## Ent2, Equilibrative nucleoside transporter 2, isoform A in Drosophila melanogaster

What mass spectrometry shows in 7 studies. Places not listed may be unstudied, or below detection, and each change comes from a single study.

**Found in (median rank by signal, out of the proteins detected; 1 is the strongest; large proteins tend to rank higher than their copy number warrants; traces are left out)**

- S2R+ cells; #1800 of 4200 (1 study)
- prepupa; #2400 of 6900 (1 study)
- flight muscle; #1400 of 2200 (1 study)
- larva; #2300 of 5100 (2 studies, 2000 to 2600)

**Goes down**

- P. entomophila infection (6 h) vs uninfected — dissected guts of adult male Drosophila melanogaster — 1.6-fold (n=5)
- P. entomophila infection (16 h) vs uninfected — dissected guts of adult male Drosophila melanogaster — 1.8-fold (n=5)
- P. entomophila infection (16 h) vs uninfected — dissected guts of adult female Drosophila melanogaster — 2.1-fold (n=5)
- salm knockdown vs wild type — indirect flight muscles of adult Drosophila melanogaster — 2.7-fold (n=2)
- Fl(2)d knockdown vs lacZ control knockdown — Drosophila S2R+ cells — 1.9-fold (n=4)

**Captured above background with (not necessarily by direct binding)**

- Golgi Mgat2-TurboID vs lacZ without TurboID — NeutrAvidin pull-downs of biotinylated proteins from fat body of Drosophila melanogaster larvae 6 h after wing imaginal disc ablation — 4.5-fold (n=3)
- cytosolic V5-TurboID vs lacZ without TurboID — NeutrAvidin pull-downs of biotinylated proteins from fat body of Drosophila melanogaster larvae 6 h after wing imaginal disc ablation — 29-fold (n=3)
- cytosolic V5-TurboID vs lacZ without TurboID — NeutrAvidin pull-downs of biotinylated proteins from fat body of Drosophila melanogaster larvae 0 h after wing imaginal disc ablation — 3.6-fold (n=3)
- Golgi Mgat2-TurboID vs lacZ without TurboID — NeutrAvidin pull-downs of biotinylated proteins from fat body of non-ablated Drosophila melanogaster larvae, sampled at the 6 h time point — quantified only in Golgi Mgat2-TurboID (n=3)